== Chlorocebus sabaeus GLB1 (Beta-galactosidase) ==

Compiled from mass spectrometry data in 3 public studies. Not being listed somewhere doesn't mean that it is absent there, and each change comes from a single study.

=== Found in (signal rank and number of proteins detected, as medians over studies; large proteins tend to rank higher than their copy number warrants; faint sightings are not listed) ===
- COS-7 cells | #1500 of 7900 (1 study)
- Vero E6 cells | #2900 of 6100 (1 study)
- Vero E6 cells (Chlorocebus sabaeus with Severe acute respiratory syndrome coronavirus 2) | #2900 of 5300 (2 studies, 1600 to 4100)

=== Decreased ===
- Vero E6 African green monkey kidney cells; SARS-CoV-2 infection (24 h) vs mock: 1.7-fold (n=3)